Title: Phosphatase YwpJ (ywpJ), Bacillus subtilis

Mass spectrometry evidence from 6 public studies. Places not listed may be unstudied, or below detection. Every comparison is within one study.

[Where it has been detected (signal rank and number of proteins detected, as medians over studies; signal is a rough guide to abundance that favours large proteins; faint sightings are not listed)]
  spores and germinating cells — rank 840 of 1500 (1 study)
  pellicle biofilm — rank 1200 of 2500 (1 study)
  cultured cells — rank 1000 of 1700 (4 studies, 920 to 1100)

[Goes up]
  20 h vs 8 h of biofilm growth — pellicle biofilm of Bacillus subtilis NCIB 3610 — 1.6-fold (n=3)
  32 h vs 8 h of biofilm growth — pellicle biofilm of Bacillus subtilis NCIB 3610 — 1.8-fold (n=3)